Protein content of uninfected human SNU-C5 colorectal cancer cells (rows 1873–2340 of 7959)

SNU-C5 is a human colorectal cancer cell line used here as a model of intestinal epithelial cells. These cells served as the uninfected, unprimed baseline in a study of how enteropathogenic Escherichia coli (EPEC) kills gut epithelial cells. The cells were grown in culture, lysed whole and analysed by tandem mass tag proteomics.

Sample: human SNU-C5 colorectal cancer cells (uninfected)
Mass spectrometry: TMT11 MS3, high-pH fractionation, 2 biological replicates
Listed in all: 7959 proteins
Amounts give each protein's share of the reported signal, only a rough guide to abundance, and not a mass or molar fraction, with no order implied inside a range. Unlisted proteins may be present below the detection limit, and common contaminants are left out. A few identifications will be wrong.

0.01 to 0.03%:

| gene | description |
| --- | --- |
| AAAS | Aladin |
| AAR2 | Protein AAR2 homolog |
| ABCC1 | Multidrug resistance-associated protein 1 |
| ABCF3 | ATP-binding cassette sub-family F member 3 |
| ABLIM1 | Actin-binding LIM protein 1 |
| ACADSB | Short/branched chain specific acyl-CoA dehydrogenase, mitochondrial |
| ACAP2 | Arf-GAP with coiled-coil, ANK repeat and PH domain-containing protein 2 |
| ACSL1 | Long-chain-fatty-acid--CoA ligase 1 |
| ADSL | Adenylosuccinate lyase |
| AGFG1 | Arf-GAP domain and FG repeat-containing protein 1 |
| AIFM2 | Ferroptosis suppressor protein 1 |
| AK1 | Adenylate kinase isoenzyme 1 |
| AKR7A2 | Aflatoxin B1 aldehyde reductase member 2 |
| ALDH16A1 | Aldehyde dehydrogenase family 16 member A1 |
| ALDH2 | Aldehyde dehydrogenase, mitochondrial |
| ALDH3A2 | Aldehyde dehydrogenase family 3 member A2 |
| AMPD2 | AMP deaminase 2 |
| ANAPC5 | Anaphase-promoting complex subunit 5 |
| ANKHD1 | Ankyrin repeat and KH domain-containing protein 1 |
| AP1M1 | AP-1 complex subunit mu-1 |
| APIP | Methylthioribulose-1-phosphate dehydratase |
| APLP2 | Amyloid beta precursor like protein 2 |
| APPL1 | DCC-interacting protein 13-alpha |
| APRT | Adenine phosphoribosyltransferase |
| ARF6 | ADP-ribosylation factor 6 |
| ARFGEF3 | Brefeldin A-inhibited guanine nucleotide-exchange protein 3 |
| ARGLU1 | Arginine and glutamate-rich protein 1 |
| ARHGAP1 | Rho GTPase-activating protein 1 |
| ARHGAP17 | Rho GTPase-activating protein 17 |
| ARHGAP5 | Rho GTPase-activating protein 5 |
| ARIH1 | E3 ubiquitin-protein ligase ARIH1 |
| ARL1 | ADP-ribosylation factor-like protein 1 |
| ARMT1 | Damage-control phosphatase ARMT1 |
| ASH2L | Set1/Ash2 histone methyltransferase complex subunit ASH2 |
| ASS1 | Argininosuccinate synthase |
| ATAD1 | Outer mitochondrial transmembrane helix translocase |
| ATAD3A | ATPase family AAA domain-containing protein 3A |
| ATG16L1 | Autophagy-related protein 16-1 |
| ATP13A1 | Endoplasmic reticulum transmembrane helix translocase |
| ATP6V1E1 | V-type proton ATPase subunit E 1 |
| AUP1 | Lipid droplet-regulating VLDL assembly factor AUP1 |
| BANF1 | Barrier-to-autointegration factor |
| BAZ2A | Bromodomain adjacent to zinc finger domain protein 2A |
| BCAT2 | Branched-chain-amino-acid aminotransferase, mitochondrial |
| BIRC6 | Dual E2 ubiquitin-conjugating enzyme/E3 ubiquitin-protein ligase BIRC6 |
| BLM | RecQ-like DNA helicase BLM |
| BUB1B | Mitotic checkpoint serine/threonine-protein kinase BUB1 beta |
| BUD31 | Protein BUD31 homolog |
| C11orf68 | UPF0696 protein C11orf68 |
| CAP2 | Adenylyl cyclase-associated protein 2 |
| CAPZA2 | F-actin-capping protein subunit alpha-2 |
| CARMIL1 | F-actin-uncapping protein LRRC16A |
| CASK | Peripheral plasma membrane protein CASK |
| CASP8 | Caspase-8 |
| CBFB | Core-binding factor subunit beta |
| CCDC12 | Coiled-coil domain-containing protein 12 |
| CCDC134 | Coiled-coil domain-containing protein 134 |
| CCDC91 | Coiled-coil domain-containing protein 91 |
| CD46 | Membrane cofactor protein |
| CD9 | CD9 antigen |
| CDC123 | Translation initiation factor eIF2 assembly protein |
| CDC16 | Cell division cycle protein 16 homolog |
| CDC23 | Cell division cycle protein 23 homolog |
| CDC27 | Cell division cycle protein 27 homolog |
| CDC42BPG | Serine/threonine-protein kinase MRCK gamma |
| CDK13 | Cyclin-dependent kinase 13 |
| CDK7 | Cyclin-dependent kinase 7 |
| CETN2 | Centrin-2 |
| CHP1 | Calcineurin B homologous protein 1 |
| CHUK | Inhibitor of nuclear factor kappa-B kinase subunit alpha |
| CISD1 | CDGSH iron-sulfur domain-containing protein 1 |
| CLIP2 | CAP-Gly domain-containing linker protein 2 |
| CLPTM1 | Putative lipid scramblase CLPTM1 |
| CMPK1 | UMP-CMP kinase |
| CMSS1 | Protein CMSS1 |
| CMTR1 | Cap-specific mRNA (nucleoside-2'-O-)-methyltransferase 1 |
| CNBP | CCHC-type zinc finger nucleic acid binding protein |
| CNPY2 | Protein canopy homolog 2 |
| CNPY3 | Protein canopy homolog 3 |
| COA7 | Cytochrome c oxidase assembly factor 7 |
| COG1 | Conserved oligomeric Golgi complex subunit 1 |
| COG3 | Conserved oligomeric Golgi complex subunit 3 |
| COG4 | Conserved oligomeric Golgi complex subunit 4 |
| COG7 | Conserved oligomeric Golgi complex subunit 7 |
| COPS3 | COP9 signalosome complex subunit 3 |
| COPS6 | COP9 signalosome complex subunit 6 |
| COTL1 | Coactosin-like protein |
| CPSF2 | Cleavage and polyadenylation specificity factor subunit 2 |
| CPSF4 | Cleavage and polyadenylation specificity factor subunit 4 |
| CPT1A | Carnitine O-palmitoyltransferase 1, liver isoform |
| CRK | Adapter molecule crk |
| CSNK2B | Casein kinase II subunit beta |
| CTPS2 | CTP synthase 2 |
| CTSC | Dipeptidyl peptidase 1 |
| CTTNBP2NL | CTTNBP2 N-terminal-like protein |
| CWC15 | Spliceosome-associated protein CWC15 homolog |
| CYB5A | Cytochrome b5 |
| CYC1 | Cytochrome c1, heme protein, mitochondrial |
| CYP51A1 | Lanosterol 14-alpha demethylase |
| DARS2 | Aspartate--tRNA ligase, mitochondrial |
| DBR1 | Lariat debranching enzyme |
| DCTPP1 | dCTP pyrophosphatase 1 |
| DDX54 | ATP-dependent RNA helicase DDX54 |
| DENND4C | DENN domain-containing protein 4C |
| DERA | Deoxyribose-phosphate aldolase |
| DHCR24 | Delta(24)-sterol reductase |
| DHPS | Deoxyhypusine synthase |
| DHRS7 | Dehydrogenase/reductase SDR family member 7 |
| DHX40 | Probable ATP-dependent RNA helicase DHX40 |
| DHX8 | ATP-dependent RNA helicase DHX8 |
| DNAJB12 | DnaJ homolog subfamily B member 12 |
| DRG2 | Developmentally-regulated GTP-binding protein 2 |
| DTX3L | E3 ubiquitin-protein ligase DTX3L |
| DUS3L | tRNA-dihydrouridine(47) synthase [NAD(P)(+)]-like |
| ECI1 | Enoyl-CoA delta isomerase 1, mitochondrial |
| ECI2 | Enoyl-CoA delta isomerase 2 |
| EFL1 | Elongation factor-like GTPase 1 |
| EGLN1 | Egl nine homolog 1 |
| EIF1 | Eukaryotic translation initiation factor 1 |
| EIF4A2 | Eukaryotic initiation factor 4A-II |
| EIF4E | Eukaryotic translation initiation factor 4E |
| EIF4G3 | Eukaryotic translation initiation factor 4 gamma 3 |
| EIF4H | Eukaryotic translation initiation factor 4H |
| EMC8 | ER membrane protein complex subunit 8 |
| EMG1 | Ribosomal RNA small subunit methyltransferase NEP1 |
| ENSA | Alpha-endosulfine |
| EP400 | E1A-binding protein p400 |
| ERLIN1 | Erlin-1 |
| EXOC2 | Exocyst complex component 2 |
| EXOC3 | Exocyst complex component 3 |
| EXOC8 | Exocyst complex component 8 |
| EXOSC3 | Exosome complex component RRP40 |
| EXOSC7 | Exosome complex component RRP42 |
| EXOSC8 | Exosome complex component RRP43 |
| F3 | Tissue factor |
| FABP5 | Fatty acid-binding protein 5 |
| FAHD1 | Oxaloacetate tautomerase FAHD1, mitochondrial |
| FAM114A2 | Protein FAM114A2 |
| FAM83D | Protein FAM83D |
| FAM91A1 | Protein FAM91A1 |
| FAM98A | Protein FAM98A |
| FASTKD2 | FAST kinase domain-containing protein 2, mitochondrial |
| FBXO2 | F-box only protein 2 |
| FCHO2 | F-BAR domain only protein 2 |
| FKBP15 | FK506-binding protein 15 |
| FKBP2 | Peptidyl-prolyl cis-trans isomerase FKBP2 |
| FLOT2 | Flotillin-2 |
| FNBP1L | Formin-binding protein 1-like |
| FOXK1 | Forkhead box protein K1 |
| FUCA1 | Tissue alpha-L-fucosidase |
| GABPA | GA-binding protein alpha chain |
| GALNT7 | N-acetylgalactosaminyltransferase 7 |
| GATAD2A | Transcriptional repressor p66-alpha |
| GCFC2 | Intron Large complex component GCFC2 |
| GFUS | GDP-L-fucose synthase |
| GGA1 | ADP-ribosylation factor-binding protein GGA1 |
| GHITM | Growth hormone-inducible transmembrane protein |
| GIPC1 | PDZ domain-containing protein GIPC1 |
| GMPPA | Mannose-1-phosphate guanylyltransferase regulatory subunit alpha |
| GNAI2 | Guanine nucleotide-binding protein G(i) subunit alpha-2 |
| GNAS | Guanine nucleotide-binding protein G(s) subunit alpha isoforms XLas |
| GNS | N-acetylglucosamine-6-sulfatase |
| GOLIM4 | Golgi integral membrane protein 4 |
| GOLPH3 | Golgi phosphoprotein 3 |
| GPATCH4 | G patch domain-containing protein 4 |
| GPATCH8 | G patch domain-containing protein 8 |
| GPD1L | Glycerol-3-phosphate dehydrogenase 1-like protein |
| GPX1 | Glutathione peroxidase 1 |
| GRN | Progranulin |
| GSTK1 | Glutathione S-transferase kappa 1 |
| GTF2F1 | General transcription factor IIF subunit 1 |
| GYS1 | Glycogen [starch] synthase, muscle |
| HAT1 | Histone acetyltransferase type B catalytic subunit |
| HDAC1 | Histone deacetylase 1 |
| HDHD5 | Haloacid dehalogenase-like hydrolase domain-containing 5 |
| HEATR3 | HEAT repeat-containing protein 3 |
| HEBP1 | Heme-binding protein 1 |
| HERC4 | Probable E3 ubiquitin-protein ligase HERC4 |
| HEXA | Beta-hexosaminidase subunit alpha |
| HIBADH | 3-hydroxyisobutyrate dehydrogenase, mitochondrial |
| HIBCH | 3-hydroxyisobutyryl-CoA hydrolase, mitochondrial |
| HMCES | Abasic site processing protein HMCES |
| HMGA2 | High mobility group protein HMGI-C |
| HSD17B12 | Very-long-chain 3-oxoacyl-CoA reductase |
| HSDL2 | Hydroxysteroid dehydrogenase-like protein 2 |
| HTT | Huntingtin |
| IGBP1 | Immunoglobulin-binding protein 1 |
| IGF2BP3 | Insulin-like growth factor 2 mRNA-binding protein 3 |
| IKBKG | NF-kappa-B essential modulator |
| IMPDH1 | Inosine-5'-monophosphate dehydrogenase 1 |
| IPO11 | Importin-11 |
| IRF2BP2 | Interferon regulatory factor 2-binding protein 2 |
| ITGAV | Integrin alpha-V |
| KDM2A | Lysine-specific demethylase 2A |
| KIF20A | Kinesin-like protein KIF20A |
| KIF22 | Kinesin-like protein KIF22 |
| KIF3B | Kinesin-like protein KIF3B |
| KIFBP | KIF-binding protein |
| KIN | DNA/RNA-binding protein KIN17 |
| KPNA6 | Importin subunit alpha-7 |
| KRI1 | Protein KRI1 homolog |
| L1CAM | Neural cell adhesion molecule L1 |
| LACTB2 | Endoribonuclease LACTB2 |
| LAMB1 | Laminin subunit beta-1 |
| LAMC2 | Laminin subunit gamma-2 |
| LARP4 | La-related protein 4 |
| LARS2 | Leucine--tRNA ligase, mitochondrial |
| LDLR | Low-density lipoprotein receptor |
| LRWD1 | Leucine-rich repeat and WD repeat-containing protein 1 |
| LSG1 | Large subunit GTPase 1 homolog |
| LSR | Lipolysis-stimulated lipoprotein receptor |
| LYN | Tyrosine-protein kinase Lyn |
| LYPLA1 | Acyl-protein thioesterase 1 |
| LYPLA2 | Acyl-protein thioesterase 2 |
| MAGT1 | Dolichyl-diphosphooligosaccharide--protein glycosyltransferase subunit MAGT1 |
| MAP7 | Ensconsin |
| MAP7D1 | MAP7 domain-containing protein 1 |
| MAPK3 | Mitogen-activated protein kinase 3 |
| MAPKAPK3 | MAP kinase-activated protein kinase 3 |
| MED12 | Mediator of RNA polymerase II transcription subunit 12 |
| MICAL2 | [F-actin]-monooxygenase MICAL2 |
| MICALL1 | MICAL-like protein 1 |
| MICU1 | Calcium uptake protein 1, mitochondrial |
| MLKL | Mixed lineage kinase domain-like protein |
| MOB1B | MOB kinase activator 1B |
| MRE11 | Double-strand break repair protein MRE11 |
| MRPL16 | Large ribosomal subunit protein uL16m |
| MRPL24 | Large ribosomal subunit protein uL24m |
| MRPL27 | Large ribosomal subunit protein bL27m |
| MRPL3 | Large ribosomal subunit protein uL3m |
| MRPL37 | Large ribosomal subunit protein mL37 |
| MRPL44 | Large ribosomal subunit protein mL44 |
| MRPL58 | Large ribosomal subunit protein mL62 |
| MRPS18A | Large ribosomal subunit protein mL66 |
| MRPS31 | Small ribosomal subunit protein mS31 |
| MRPS34 | Small ribosomal subunit protein mS34 |
| MRPS35 | Small ribosomal subunit protein mS35 |
| MRPS5 | Small ribosomal subunit protein uS5m |
| MTMR1 | Phosphatidylinositol-3-phosphate phosphatase MTMR1 |
| MTOR | Serine/threonine-protein kinase mTOR |
| MYDGF | Myeloid-derived growth factor |
| MYO5B | Unconventional myosin-Vb |
| NADK2 | NAD kinase 2, mitochondrial |
| NCBP3 | Nuclear cap-binding protein subunit 3 |
| NCOA5 | Nuclear receptor coactivator 5 |
| NDRG3 | Protein NDRG3 |
| NDUFAF4 | NADH dehydrogenase [ubiquinone] 1 alpha subcomplex assembly factor 4 |
| NDUFB10 | NADH dehydrogenase [ubiquinone] 1 beta subcomplex subunit 10 |
| NDUFB11 | NADH dehydrogenase [ubiquinone] 1 beta subcomplex subunit 11, mitochondrial |
| NDUFS5 | NADH dehydrogenase [ubiquinone] iron-sulfur protein 5 |
| NF2 | Merlin |
| NHP2 | H/ACA ribonucleoprotein complex subunit 2 |
| NIP7 | 60S ribosome subunit biogenesis protein NIP7 homolog |
| NIPBL | Nipped-B-like protein |
| NMRAL1 | NmrA-like family domain-containing protein 1 |
| NOC4L | Nucleolar complex protein 4 homolog |
| NOL7 | U3 small nucleolar RNA-associated protein NOL7 |
| NSUN5 | 28S rRNA (cytosine-C(5))-methyltransferase |
| NTPCR | Cancer-related nucleoside-triphosphatase |
| NUCKS1 | Nuclear ubiquitous casein and cyclin-dependent kinase substrate 1 |
| NUDT9 | ADP-ribose pyrophosphatase, mitochondrial |
| NUP58 | Nucleoporin p58/p45 |
| NUP62 | Nuclear pore glycoprotein p62 |
| NUP85 | Nuclear pore complex protein Nup85 |
| NUTF2 | Nuclear transport factor 2 |
| OCLN | Occludin |
| OCRL | Inositol polyphosphate 5-phosphatase OCRL |
| ORC3 | Origin recognition complex subunit 3 |
| OSGEP | tRNA N6-adenosine threonylcarbamoyltransferase |
| OSTF1 | Osteoclast-stimulating factor 1 |
| OTUB1 | Ubiquitin thioesterase OTUB1 |
| OXA1L | Mitochondrial inner membrane protein OXA1L |
| P4HA1 | Prolyl 4-hydroxylase subunit alpha-1 |
| PAF1 | RNA polymerase II-associated factor 1 homolog |
| PAIP1 | Polyadenylate-binding protein-interacting protein 1 |
| PAK1 | Serine/threonine-protein kinase PAK 1 |
| PCID2 | PCI domain-containing protein 2 |
| PCYOX1 | Prenylcysteine oxidase 1 |
| PCYT1A | Choline-phosphate cytidylyltransferase A |
| PCYT2 | Ethanolamine-phosphate cytidylyltransferase |
| PDHX | Pyruvate dehydrogenase protein X component, mitochondrial |
| PDLIM2 | PDZ and LIM domain protein 2 |
| PDP1 | [Pyruvate dehydrogenase [acetyl-transferring]]-phosphatase 1, mitochondrial |
| PDPR | Pyruvate dehydrogenase phosphatase regulatory subunit, mitochondrial |
| PDXK | Pyridoxal kinase |
| PGAM5 | Serine/threonine-protein phosphatase PGAM5, mitochondrial |
| PHAX | Phosphorylated adapter RNA export protein |
| PHC2 | Polyhomeotic-like protein 2 |
| PIN1 | Peptidyl-prolyl cis-trans isomerase NIMA-interacting 1 |
| PIP4K2C | Phosphatidylinositol 5-phosphate 4-kinase type-2 gamma |
| PITPNA | Phosphatidylinositol transfer protein alpha isoform |
| PIWIL1 | Piwi-like protein 1 |
| PKN1 | Serine/threonine-protein kinase N1 |
| PKN2 | Serine/threonine-protein kinase N2 |
| PLBD1 | Phospholipase B-like 1 |
| PLBD2 | Putative phospholipase B-like 2 |
| PODXL | Podocalyxin |
| POGZ | Pogo transposable element with ZNF domain |
| POLE | DNA polymerase epsilon catalytic subunit A |
| POLR1G | DNA-directed RNA polymerase I subunit RPA34 |
| POLR2E | DNA-directed RNA polymerases I, II, and III subunit RPABC1 |
| PPP1R7 | Protein phosphatase 1 regulatory subunit 7 |
| PPP2CA | Serine/threonine-protein phosphatase 2A catalytic subunit alpha isoform |
| PPP4R1 | Serine/threonine-protein phosphatase 4 regulatory subunit 1 |
| PPP4R2 | Serine/threonine-protein phosphatase 4 regulatory subunit 2 |
| PQBP1 | Polyglutamine-binding protein 1 |
| PRC1 | Protein regulator of cytokinesis 1 |
| PRIM1 | DNA primase small subunit |
| PRIM2 | DNA primase large subunit |
| PRKAR1A | cAMP-dependent protein kinase type I-alpha regulatory subunit |
| PRKCD | Protein kinase C delta type |
| PRPF38B | Pre-mRNA-splicing factor 38B |
| PRPS1 | Ribose-phosphate pyrophosphokinase 1 |
| PSMB1 | Proteasome subunit beta type-1 |
| PSMB3 | Proteasome subunit beta type-3 |
| PSMB4 | Proteasome subunit beta type-4 |
| PSMD5 | 26S proteasome non-ATPase regulatory subunit 5 |
| PSMG1 | Proteasome assembly chaperone 1 |
| PSTPIP2 | Proline-serine-threonine phosphatase-interacting protein 2 |
| PTK2 | Focal adhesion kinase 1 |
| PTK7 | Inactive tyrosine-protein kinase 7 |
| PTRH2 | Peptidyl-tRNA hydrolase 2, mitochondrial |
| PTRHD1 | Putative peptidyl-tRNA hydrolase PTRHD1 |
| PUM1 | Pumilio homolog 1 |
| PUS1 | Pseudouridylate synthase 1 homolog |
| PYM1 | Partner of Y14 and mago |
| QRICH1 | Transcriptional regulator QRICH1 |
| QSOX2 | Sulfhydryl oxidase 2 |
| RAB1B | Ras-related protein Rab-1B |
| RAB21 | Ras-related protein Rab-21 |
| RAB5C | Ras-related protein Rab-5C |
| RAB6A | Ras-related protein Rab-6A |
| RABL6 | Rab-like protein 6 |
| RAC1 | Ras-related C3 botulinum toxin substrate 1 |
| RAD18 | E3 ubiquitin-protein ligase RAD18 |
| RAI14 | Ankycorbin |
| RALA | Ras-related protein Ral-A |
| RANBP3 | Ran-binding protein 3 |
| RAP1B | Ras-related protein Rap-1b |
| RASA1 | Ras GTPase-activating protein 1 |
| RBM34 | RNA-binding protein 34 |
| RDH13 | Retinol dehydrogenase 13 |
| RELCH | RAB11-binding protein RELCH |
| REPS1 | RalBP1-associated Eps domain-containing protein 1 |
| RER1 | Protein RER1 |
| REXO2 | Oligoribonuclease, mitochondrial |
| RFC2 | Replication factor C subunit 2 |
| RHEB | GTP-binding protein Rheb |
| RHOF | Rho-related GTP-binding protein RhoF |
| RHOG | Rho-related GTP-binding protein RhoG |
| RIOK1 | Serine/threonine-protein kinase RIO1 |
| RIPK1 | Receptor-interacting serine/threonine-protein kinase 1 |
| RMDN1 | Regulator of microtubule dynamics protein 1 |
| RNF214 | RING finger protein 214 |
| RNGTT | mRNA-capping enzyme |
| RPL37A | Large ribosomal subunit protein eL43 |
| RPRD2 | Regulation of nuclear pre-mRNA domain-containing protein 2 |
| RRP15 | RRP15-like protein |
| RRP7A | Ribosomal RNA-processing protein 7 homolog A |
| RTCA | RNA 3'-terminal phosphate cyclase |
| RTF2 | Replication termination factor 2 |
| RUFY1 | RUN and FYVE domain-containing protein 1 |
| S100A4 | Protein S100-A4 |
| S100P | Protein S100-P |
| SAMD9 | Sterile alpha motif domain-containing protein 9 |
| SAP18 | Histone deacetylase complex subunit SAP18 |
| SDC4 | Syndecan-4 |
| SDF2L1 | Stromal cell-derived factor 2-like protein 1 |
| SEC14L2 | SEC14-like protein 2 |
| SEC24A | Protein transport protein Sec24A |
| SEC63 | Translocation protein SEC63 homolog |
| SFSWAP | Splicing factor, suppressor of white-apricot homolog |
| SGPL1 | Sphingosine-1-phosphate lyase 1 |
| SH3GLB1 | Endophilin-B1 |
| SLC16A1 | Monocarboxylate transporter 1 |
| SLC25A10 | Mitochondrial dicarboxylate carrier |
| SLC25A12 | Electrogenic aspartate/glutamate antiporter SLC25A12, mitochondrial |
| SLC27A2 | Long-chain fatty acid transport protein 2 |
| SLC30A1 | Proton-coupled zinc antiporter SLC30A1 |
| SMARCE1 | SWI/SNF-related matrix-associated actin-dependent regulator of chromatin subfamily E member 1 |
| SMG1 | Serine/threonine-protein kinase SMG1 |
| SMG8 | Nonsense-mediated mRNA decay factor SMG8 |
| SMN1 | Survival motor neuron protein |
| SMPD4 | Sphingomyelin phosphodiesterase 4 |
| SNRPC | U1 small nuclear ribonucleoprotein C |
| SOD2 | Superoxide dismutase [Mn], mitochondrial |
| SPAG7 | Sperm-associated antigen 7 |
| SPDL1 | Protein Spindly |
| SPECC1L | Cytospin-A |
| SPEN | Msx2-interacting protein |
| SPINT1 | Kunitz-type protease inhibitor 1 |
| SPR | Sepiapterin reductase |
| SRA1 | Steroid receptor RNA activator 1 |
| SRM | Spermidine synthase |
| SRSF4 | Serine/arginine-rich splicing factor 4 |
| SRSF6 | Serine/arginine-rich splicing factor 6 |
| STAG1 | Cohesin subunit SA-1 |
| STAG2 | Cohesin subunit SA-2 |
| STAM | Signal transducing adapter molecule 1 |
| STK4 | Serine/threonine-protein kinase 4 |
| STRN | Striatin |
| STXBP1 | Syntaxin-binding protein 1 |
| SUGP1 | SURP and G-patch domain-containing protein 1 |
| SUGP2 | SURP and G-patch domain-containing protein 2 |
| TAB1 | TGF-beta-activated kinase 1 and MAP3K7-binding protein 1 |
| TACC1 | Transforming acidic coiled-coil-containing protein 1 |
| TARDBP | TAR DNA-binding protein 43 |
| TATDN1 | Deoxyribonuclease TATDN1 |
| TBC1D4 | TBC1 domain family member 4 |
| TBCB | Tubulin-folding cofactor B |
| TBK1 | Serine/threonine-protein kinase TBK1 |
| TEX264 | Testis-expressed protein 264 |
| TFB2M | Dimethyladenosine transferase 2, mitochondrial |
| TGOLN2 | Trans-Golgi network integral membrane protein 2 |
| THOC3 | THO complex subunit 3 |
| THOC5 | THO complex subunit 5 |
| TIAL1 | Nucleolysin TIAR |
| TIPRL | TIP41-like protein |
| TMA16 | Translation machinery-associated protein 16 |
| TMED2 | Transmembrane emp24 domain-containing protein 2 |
| TMED7 | Transmembrane emp24 domain-containing protein 7 |
| TMED9 | Transmembrane emp24 domain-containing protein 9 |
| TMEM109 | Voltage-gated monoatomic cation channel TMEM109 |
| TMEM33 | Transmembrane protein 33 |
| TMEM87A | Transmembrane protein 87A |
| TMF1 | TATA element modulatory factor |
| TMTC3 | Protein O-mannosyl-transferase TMTC3 |
| TOX4 | TOX high mobility group box family member 4 |
| TP53 | Cellular tumor antigen p53 |
| TPMT | Thiopurine S-methyltransferase |
| TRIM32 | E3 ubiquitin-protein ligase TRIM32 |
| TRIM47 | E3 ubiquitin-protein ligase TRIM47 |
| TRIP6 | Thyroid receptor-interacting protein 6 |
| TRMT1 | tRNA (guanine(26)-N(2))-dimethyltransferase |
| TRMT1L | tRNA (guanine(27)-N(2))-dimethyltransferase |
| TRNT1 | CCA tRNA nucleotidyltransferase 1, mitochondrial |
| TTC19 | Tetratricopeptide repeat protein 19, mitochondrial |
| TXNDC12 | Thioredoxin domain-containing protein 12 |
| TXNL4A | Thioredoxin-like protein 4A |
| UBA5 | Ubiquitin-like modifier-activating enzyme 5 |
| UBASH3B | Ubiquitin-associated and SH3 domain-containing protein B |
| UBE2T | Ubiquitin-conjugating enzyme E2 T |
| UBE3A | Ubiquitin-protein ligase E3A |
| UBE3C | Ubiquitin-protein ligase E3C |
| UBFD1 | Ubiquitin domain-containing protein UBFD1 |
| UBQLN2 | Ubiquilin-2 |
| UFC1 | Ubiquitin-fold modifier-conjugating enzyme 1 |
| UPF2 | Regulator of nonsense transcripts 2 |
| UQCRQ | Cytochrome b-c1 complex subunit 8 |
| USP34 | Ubiquitin carboxyl-terminal hydrolase 34 |
| USP8 | Ubiquitin carboxyl-terminal hydrolase 8 |
| UTP25 | U3 small nucleolar RNA-associated protein 25 homolog |
| VARS2 | Valine--tRNA ligase, mitochondrial |
| VAV2 | Guanine nucleotide exchange factor VAV2 |
| VIRMA | Protein virilizer homolog |
| VPS11 | Vacuolar protein sorting-associated protein 11 homolog |
| VPS4A | Vacuolar protein sorting-associated protein 4A |
| WAC | WW domain-containing adapter protein with coiled-coil |
| WASHC4 | WASH complex subunit 4 |
| WDR33 | pre-mRNA 3' end processing protein WDR33 |
| WDR44 | WD repeat-containing protein 44 |
| WDR70 | WD repeat-containing protein 70 |
| WDR74 | WD repeat-containing protein 74 |
| YAP1 | Transcriptional coactivator YAP1 |
| YTHDF3 | YTH domain-containing family protein 3 |
| ZMPSTE24 | CAAX prenyl protease 1 homolog |
| ZNF326 | DBIRD complex subunit ZNF326 |
| ZNF598 | E3 ubiquitin-protein ligase ZNF598 |